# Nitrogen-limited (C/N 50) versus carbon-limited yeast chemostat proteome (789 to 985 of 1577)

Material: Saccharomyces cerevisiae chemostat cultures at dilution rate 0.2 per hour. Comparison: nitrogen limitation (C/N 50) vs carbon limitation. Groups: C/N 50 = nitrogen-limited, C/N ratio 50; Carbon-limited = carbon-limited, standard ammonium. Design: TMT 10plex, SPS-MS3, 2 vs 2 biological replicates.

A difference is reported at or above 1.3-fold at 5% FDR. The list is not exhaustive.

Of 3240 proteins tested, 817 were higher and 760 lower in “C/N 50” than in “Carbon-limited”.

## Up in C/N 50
Glycerol-3-phosphate dehydrogenase [NAD(+)] 1 (GPD1) [Q00055]: 1.8×, 2/2 agree; T-complex protein 1 subunit theta (CCT8) [P47079]: 1.8×, 2/2 agree; ADP-ribosylation factor GTPase-activating protein GCS1 (GCS1) [P35197]: 1.8×, 2/2 agree; NAD(P)H-hydrate epimerase (NNR1) [P40165]: 1.8×, 2/2 agree; Acyl carrier protein, mitochondrial (ACP1) [P32463]: 1.8×, 2/2 agree; Probable serine/threonine-protein kinase KKQ8 (KKQ8) [P36004]: 1.8×, 2/2 agree; Sphingolipid C4-hydroxylase SUR2 (SUR2) [P38992]: 1.8×, 2/2 agree; Elongation factor G, mitochondrial (MEF1) [P25039]: 1.8×, 2/2 agree; Sterol esterase TGL1 (TGL1) [P34163]: 1.8×, 2/2 agree; Serine/threonine-protein phosphatase PP2A-2 catalytic subunit (PPH22) [P23595]: 1.8×, 2/2 agree; Low affinity vacuolar monovalent cation/H(+) antiporter (VNX1) [P42839]: 1.8×, 2/2 agree; Phosphopantetheine adenylyltransferase (CAB4) [P53332]: 1.8×, 2/2 agree; Guanine nucleotide-binding protein subunit beta 1 (GPB1) [Q08886]: 1.8×, 2/2 agree; Protein PTI1 (PTI1) [P39927]: 1.8×, 2/2 agree; DNA repair protein RAD16 (RAD16) [P31244]: 1.8×, 2/2 agree.
Probable proteasome subunit alpha type-7 (PRE10) [P21242]: 1.8×, 2/2 agree; Phosphate system positive regulatory protein PHO81 (PHO81) [P17442]: 1.8×, 2/2 agree; Vacuolar ATPase assembly protein VMA22 (VMA22) [P38784]: 1.8×, 2/2 agree; Iron transporter SMF3 (SMF3) [Q12078]: 1.8×, 2/2 agree; 13 kDa ribonucleoprotein-associated protein (SNU13) [P39990]: 1.8×, 2/2 agree; Large ribosomal subunit protein eL6A (RPL6A) [Q02326]: 1.8×, 2/2 agree; Branched-chain-amino-acid aminotransferase, mitochondrial (BAT1) [P38891]: 1.8×, 2/2 agree; Peroxisome proliferation transcriptional regulator (PIP2) [P52960]: 1.8×, 2/2 agree; Ribonucleoside-diphosphate reductase large chain 1 (RNR1) [P21524]: 1.8×, 2/2 agree; C-1-tetrahydrofolate synthase, cytoplasmic (ADE3) [P07245]: 1.8×, 2/2 agree; Plasma membrane ATPase 1 (PMA1) [P05030]: 1.8×, 2/2 agree; Casein kinase II subunit alpha' (CKA2) [P19454]: 1.8×, 2/2 agree; DNA repair protein RAD59 (RAD59) [Q12223]: 1.8×, 2/2 agree; Histone chaperone ASF1 (ASF1) [P32447]: 1.8×, 2/2 agree; Trafficking protein particle complex subunit 31 (TRS31) [Q03337]: 1.8×, 2/2 agree.
Serine/threonine-protein kinase DBF20 (DBF20) [P32328]: 1.8×, 2/2 agree; Single-stranded nucleic acid-binding protein (SBP1) [P10080]: 1.8×, 2/2 agree; Ribonucleases P/MRP protein subunit POP6 (POP6) [P53218]: 1.8×, 2/2 agree; Peroxisomal membrane protein PEX14 (PEX14) [P53112]: 1.8×, 2/2 agree; E3 ubiquitin-protein ligase PIB1 (PIB1) [Q06651]: 1.8×, 2/2 agree; T-complex protein 1 subunit delta (CCT4) [P39078]: 1.8×, 2/2 agree; Protein SDS24 (SDS24) [P38314]: 1.8×, 2/2 agree; NADP-specific glutamate dehydrogenase 1 (GDH1) [P07262]: 1.8×, 2/2 agree; UBX domain-containing protein 4 (UBX4) [P54730]: 1.8×, 2/2 agree; Vacuole transporter chaperone complex subunit 5 (VTC5) [P38966]: 1.8×, 2/2 agree; DASH complex subunit DUO1 (DUO1) [P53168]: 1.8×, 2/2 agree; DNA repair and recombination protein RAD54 (RAD54) [P32863]: 1.8×, 2/2 agree; Glutathione S-transferase 1 (GTT1) [P40582]: 1.8×, 2/2 agree; Large ribosomal subunit protein eL24A (RPL24A) [P04449]: 1.8×, 2/2 agree; GPN-loop GTPase 1 (NPA3) [P47122]: 1.8×, 2/2 agree.
26S proteasome regulatory subunit RPN6 (RPN6) [Q12377]: 1.8×, 2/2 agree; Adenosine 5'-monophosphoramidase HNT1 (HNT1) [Q04344]: 1.7×, 2/2 agree; Succinate dehydrogenase [ubiquinone] flavoprotein subunit 2, mitochondrial (YJL045W) [P47052]: 1.7×, 2/2 agree; Protein PBDC1 homolog (YPL225W) [Q08971]: 1.7×, 2/2 agree; UBX domain-containing protein 7 (UBX7) [P38349]: 1.7×, 2/2 agree; Malate dehydrogenase, mitochondrial (MDH1) [P17505]: 1.7×, 2/2 agree; Mitochondrial 2-oxodicarboxylate carrier 2 (ODC2) [Q99297]: 1.7×, 2/2 agree; Family of serine hydrolases 3 (FSH3) [Q99369]: 1.7×, 2/2 agree; Exosome complex component RRP42 (RRP42) [Q12277]: 1.7×, 2/2 agree; Cytochrome c oxidase subunit 13, mitochondrial (COX13) [P32799]: 1.7×, 2/2 agree; Cell division control protein 31 (CDC31) [P06704]: 1.7×, 2/2 agree; Putative nitroreductase HBN1 (HBN1) [Q96VH4]: 1.7×, 2/2 agree; Structural maintenance of chromosomes protein 3 (SMC3) [P47037]: 1.7×, 2/2 agree; NAD(P)H-dependent FMN reductase LOT6 (LOT6) [Q07923]: 1.7×, 2/2 agree; Flippase kinase 1 (FPK1) [P53739]: 1.7×, 2/2 agree.
Uncharacterized membrane protein YMR253C (YMR253C) [Q04835]: 1.7×, 2/2 agree; GRASP65 homolog protein 1 (GRH1) [Q04410]: 1.7×, 2/2 agree; V-type proton ATPase subunit c (VMA3) [P25515]: 1.7×, 2/2 agree; Probable family 17 glucosidase SCW4 (SCW4) [P53334]: 1.7×, 2/2 agree; ATPase family gene 2 protein (AFG2) [P32794]: 1.7×, 2/2 agree; tRNA N6-adenosine threonylcarbamoyltransferase (KAE1) [P36132]: 1.7×, 2/2 agree; Inactive diphosphatase DCS2 (DCS2) [Q12123]: 1.7×, 2/2 agree; Transcription elongation factor SPT5 (SPT5) [P27692]: 1.7×, 2/2 agree; Chromatin assembly factor 1 subunit A (RLF2) [Q12495]: 1.7×, 2/2 agree; Thioredoxin reductase 2, mitochondrial (TRR2) [P38816]: 1.7×, 2/2 agree; Dipeptidyl aminopeptidase B (DAP2) [P18962]: 1.7×, 2/2 agree; Cell membrane protein YLR413W (YLR413W) [Q06689]: 1.7×, 2/2 agree; Benzil reductase ((S)-benzoin forming) IRC24 (IRC24) [P40580]: 1.7×, 2/2 agree; Glutathione transferase 3 (GTT3) [P39996]: 1.7×, 2/2 agree; Eukaryotic translation initiation factor 2 subunit alpha (SUI2) [P20459]: 1.7×, 2/2 agree.
Regulatory protein SWI6 (SWI6) [P09959]: 1.7×, 2/2 agree; V-type proton ATPase subunit E (VMA4) [P22203]: 1.7×, 2/2 agree; Ran-specific GTPase-activating protein 30 (YRB30) [P53107]: 1.7×, 2/2 agree; Carbonic anhydrase (NCE103) [P53615]: 1.7×, 2/2 agree; Glutathione reductase (GLR1) [P41921]: 1.7×, 2/2 agree; Phosphatidylinositol 4,5-bisphosphate-binding protein SLM2 (SLM2) [P53955]: 1.7×, 2/2 agree; Phosphatidylinositol transfer protein CSR1 (CSR1) [Q06705]: 1.7×, 2/2 agree; Proteasome subunit beta type-2 (PUP1) [P25043]: 1.7×, 2/2 agree; Serine/threonine-protein kinase TOR1 (TOR1) [P35169]: 1.7×, 2/2 agree; ATP-dependent RNA helicase FAL1 (FAL1) [Q12099]: 1.7×, 2/2 agree; Large ribosomal subunit protein eL30 (RPL30) [P14120]: 1.7×, 2/2 agree; Conserved oligomeric Golgi complex subunit 1 (COG1) [P53079]: 1.7×, 2/2 agree; Ribonuclease T2-like (RNY1) [Q02933]: 1.7×, 2/2 agree; Serine/threonine-protein phosphatase 2B catalytic subunit A1 (CNA1) [P23287]: 1.7×, 2/2 agree; Vacuolar protein 8 (VAC8) [P39968]: 1.7×, 2/2 agree.
Protein phosphatase 2C homolog 3 (PTC3) [P34221]: 1.7×, 2/2 agree; Probable ATP-dependent permease (ADP1) [P25371]: 1.7×, 2/2 agree; RNA polymerase II-associated protein 1 (PAF1) [P38351]: 1.7×, 2/2 agree; Diphosphoinositol polyphosphate phosphohydrolase DDP1 (DDP1) [Q99321]: 1.7×, 2/2 agree; Acyl-coenzyme A diphosphatase SCS3 (SCS3) [P53012]: 1.7×, 2/2 agree; Siderophore iron transporter ENB1 (ENB1) [Q08299]: 1.7×, 2/2 agree; Cell cycle protein kinase DBF2 (DBF2) [P22204]: 1.7×, 2/2 agree; Uncharacterized protein YLR257W (YLR257W) [Q06146]: 1.7×, 2/2 agree; ATP synthase subunit d, mitochondrial (ATP7) [P30902]: 1.7×, 2/2 agree.

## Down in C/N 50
rRNA biogenesis protein RRP36 (RRP36) [Q12481]: 1.6×, 2/2 agree; Threonine--tRNA ligase, mitochondrial (MST1) [P07236]: 1.6×, 2/2 agree; Mannosyl phosphorylinositol ceramide synthase regulatory protein CSG2 (CSG2) [P35206]: 1.6×, 2/2 agree; Alpha1-proteinase inhibitor-degradation deficient protein 37 (ADD37) [Q03233]: 1.6×, 2/2 agree; Mitochondrial intermediate peptidase (OCT1) [P35999]: 1.6×, 2/2 agree; Condensin complex subunit 2 (BRN1) [P38170]: 1.6×, 2/2 agree; Vitamin H transporter (VHT1) [P53241]: 1.6×, 2/2 agree; GID complex subunit 8 (GID8) [P40208]: 1.6×, 2/2 agree; Large ribosomal subunit protein uL5m (MRPL7) [P36519]: 1.6×, 2/2 agree; KH domain-containing protein YLL032C (YLL032C) [Q07834]: 1.6×, 2/2 agree; 6,7-dimethyl-8-ribityllumazine synthase (RIB4) [P50861]: 1.6×, 2/2 agree; Mitochondrial fusion and transport protein UGO1 (UGO1) [Q03327]: 1.6×, 2/2 agree; 5'-deoxynucleotidase YGK1 (YGK1) [P53144]: 1.6×, 2/2 agree; Regulator of phospholipase D SRF1 (SRF1) [Q12516]: 1.6×, 2/2 agree; Reticulon-like protein 2 (RTN2) [Q12443]: 1.6×, 2/2 agree; MICOS complex subunit MIC27 (MIC27) [P50945]: 1.6×, 2/2 agree; Glutamyl-tRNA(Gln) amidotransferase subunit F, mitochondrial (GTF1) [P53260]: 1.6×, 2/2 agree; RHO1 GDP-GTP exchange protein 1 (ROM1) [P53046]: 1.6×, 2/2 agree; Required for respiratory growth protein 9, mitochondrial (RRG9) [P40156]: 1.6×, 2/2 agree; Small ribosomal subunit protein uS7 (RPS5) [P26783]: 1.6×, 2/2 agree; Heat shock protein STI1 (STI1) [P15705]: 1.6×, 2/2 agree; Leucine--tRNA ligase, mitochondrial (NAM2) [P11325]: 1.6×, 2/2 agree; Ribosomal RNA-processing protein 12 (RRP12) [Q12754]: 1.6×, 2/2 agree.
Pre-rRNA-processing protein RIX1 (RIX1) [P38883]: 1.6×, 2/2 agree; Low specificity L-threonine aldolase (GLY1) [P37303]: 1.6×, 2/2 agree; U3 small nucleolar ribonucleoprotein protein IMP3 (IMP3) [P32899]: 1.6×, 2/2 agree; Glucose-6-phosphate isomerase (PGI1) [P12709]: 1.6×, 2/2 agree; U3 small nucleolar RNA-associated protein 25 (UTP25) [P40498]: 1.6×, 2/2 agree; Guanine nucleotide-binding protein alpha-2 subunit (GPA2) [P10823]: 1.6×, 2/2 agree; Uncharacterized mitochondrial carrier YPR011C (YPR011C) [Q12251]: 1.6×, 2/2 agree; Dipeptidyl aminopeptidase A (STE13) [P33894]: 1.6×, 2/2 agree; Chromatin structure-remodeling complex protein RSC30 (RSC30) [P38781]: 1.6×, 2/2 agree; Pre-mRNA-processing factor 31 (PRP31) [P49704]: 1.6×, 2/2 agree; U3 small nucleolar RNA-associated protein 15 (UTP15) [Q04305]: 1.6×, 2/2 agree; Ergosterol biosynthetic protein 28 (ERG28) [P40030]: 1.6×, 2/2 agree; Peroxisomal membrane protein PEX13 (PEX13) [P80667]: 1.6×, 2/2 agree; LETM1 domain-containing protein YLH47, mitochondrial (YLH47) [Q06493]: 1.6×, 2/2 agree; MIOREX complex component 1 (MRX1) [P40050]: 1.6×, 2/2 agree; Uridine kinase (URK1) [P27515]: 1.6×, 2/2 agree; NADH-cytochrome b5 reductase 1 (CBR1) [P38626]: 1.6×, 2/2 agree; Ribosome biogenesis protein 15 (NOP15) [P53927]: 1.6×, 2/2 agree; Peroxiredoxin DOT5 (DOT5) [P40553]: 1.6×, 2/2 agree; Large ribosomal subunit protein bL33m (MRPL39) [P36533]: 1.6×, 2/2 agree; THO complex subunit 2 (THO2) [P53552]: 1.6×, 2/2 agree; Large ribosomal subunit protein uL16 (RPL10) [P41805]: 1.6×, 2/2 agree; Transcription initiation factor TFIID subunit 11 (TAF11) [Q04226]: 1.6×, 2/2 agree.
Replication factor C subunit 5 (RFC5) [P38251]: 1.6×, 2/2 agree; F-box protein YDR131C (YDR131C) [Q03899]: 1.6×, 2/2 agree; ATPase expression protein 2, mitochondrial (AEP2) [P22136]: 1.6×, 2/2 agree; DNA polymerase epsilon subunit C (DPB3) [P27344]: 1.6×, 2/2 agree; Pyruvate dehydrogenase E1 component subunit alpha, mitochondrial (PDA1) [P16387]: 1.6×, 2/2 agree; ATP-dependent RNA helicase DBP3 (DBP3) [P20447]: 1.6×, 2/2 agree; Cytosolic Fe-S cluster assembly factor CFD1 (CFD1) [P40558]: 1.6×, 2/2 agree; Glutaredoxin-2 (GRX2) [P17695]: 1.6×, 2/2 agree; AP-1 complex subunit sigma-1 (APS1) [P35181]: 1.6×, 2/2 agree; Ribosomal RNA-processing protein 7 (RRP7) [P25368]: 1.6×, 2/2 agree; Small ribosomal subunit protein uS15 (RPS13) [P05756]: 1.6×, 2/2 agree; Regulator of rDNA transcription protein 14 (RRT14) [P40470]: 1.6×, 2/2 agree; Large ribosomal subunit protein uL22B (RPL17B) [P46990]: 1.6×, 2/2 agree; Probable trehalase (NTH2) [P35172]: 1.6×, 2/2 agree; Cytoplasmic 60S subunit biogenesis factor REI1 (REI1) [P38344]: 1.6×, 2/2 agree; Methionine--tRNA ligase, mitochondrial (MSM1) [P22438]: 1.6×, 2/2 agree; Uncharacterized protein YPL067C (YPL067C) [Q02754]: 1.6×, 2/2 agree; Alpha-mannosidase (AMS1) [P22855]: 1.6×, 2/2 agree; tRNA (guanine-N(7)-)-methyltransferase (TRM8) [Q12009]: 1.5×, 2/2 agree; Nucleolar GTP-binding protein 1 (NOG1) [Q02892]: 1.5×, 2/2 agree; Mediator of RNA polymerase II transcription subunit 12 (SRB8) [P25648]: 1.5×, 2/2 agree; Uncharacterized protein YML079W (YML079W) [Q03629]: 1.5×, 2/2 agree; Nucleolar pre-ribosomal-associated protein 1 (URB1) [P34241]: 1.5×, 2/2 agree.
Leucine aminopeptidase 2 (LAP2) [Q10740]: 1.5×, 2/2 agree; Siroheme biosynthesis protein MET8 (MET8) [P15807]: 1.5×, 2/2 agree; GTP-binding protein YPT32/YPT11 (YPT32) [P51996]: 1.5×, 2/2 agree; RNA polymerase-associated protein RTF1 (RTF1) [P53064]: 1.5×, 2/2 agree; NAD-dependent malic enzyme, mitochondrial (MAE1) [P36013]: 1.5×, 2/2 agree; H/ACA ribonucleoprotein complex subunit CBF5 (CBF5) [P33322]: 1.5×, 2/2 agree; ERAD-associated E3 ubiquitin-protein ligase HRD1 (HRD1) [Q08109]: 1.5×, 2/2 agree; Peroxisomal membrane protein PEX25 (PEX25) [Q02969]: 1.5×, 2/2 agree; U3 small nucleolar ribonucleoprotein protein IMP4 (IMP4) [P53941]: 1.5×, 2/2 agree; Mitochondrial chaperone TCM62 (TCM62) [P38228]: 1.5×, 2/2 agree; Uncharacterized protein YGR266W (YGR266W) [P53326]: 1.5×, 2/2 agree; SWR1-complex protein 4 (SWC4) [P53201]: 1.5×, 2/2 agree; Probable zinc transporter MSC2 (MSC2) [Q03455]: 1.5×, 2/2 agree; Epsin-5 (ENT5) [Q03769]: 1.5×, 2/2 agree; Inhibitory regulator protein IRA2 (IRA2) [P19158]: 1.5×, 2/2 agree; Nucleolar complex-associated protein 3 (NOC3) [Q07896]: 1.5×, 2/2 agree; SIT4-associating protein SAP155 (SAP155) [P43612]: 1.5×, 2/2 agree; Carboxypeptidase Y inhibitor (TFS1) [P14306]: 1.5×, 2/2 agree; ADP,ATP carrier protein 1 (AAC1) [P04710]: 1.5×, 2/2 agree; U3 small nucleolar RNA-associated protein 20 (UTP20) [P35194]: 1.5×, 2/2 agree; Small ribosomal subunit protein uS12A (RPS23A) [P0CX29]: 1.5×, 2/2 agree; ATP-dependent rRNA helicase RRP3 (RRP3) [P38712]: 1.5×, 2/2 agree; Nucleolar GTP-binding protein 2 (NOG2) [P53742]: 1.5×, 2/2 agree.
ATP-dependent RNA helicase DBP6 (DBP6) [P53734]: 1.5×, 2/2 agree; Ribosome assembly protein 1 (RIA1) [P53893]: 1.5×, 2/2 agree; Protein SPT2 (SPT2) [P06843]: 1.5×, 2/2 agree; Saccharopine dehydrogenase [NADP(+), L-glutamate-forming] (LYS9) [P38999]: 1.5×, 2/2 agree; Serine/threonine-protein kinase HRK1 (HRK1) [Q08732]: 1.5×, 2/2 agree; E3 ubiquitin-protein ligase MAG2 (MAG2) [Q06436]: 1.5×, 2/2 agree.